# 20 kDa chaperonin chloroplastic (LOC123121549) in Triticum aestivum

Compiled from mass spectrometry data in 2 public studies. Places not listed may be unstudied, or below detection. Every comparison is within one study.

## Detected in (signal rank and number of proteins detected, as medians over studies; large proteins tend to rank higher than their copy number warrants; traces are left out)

root  no. 1300 of 6100 (1 study)
leaf  no. 1400 of 4100 (1 study)

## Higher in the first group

drought (20% PEG-6000, 8 days) vs control [leaves of hydroponically grown wheat seedlings (cultivar Leningradskaya 6)]: 1.4x (n=3)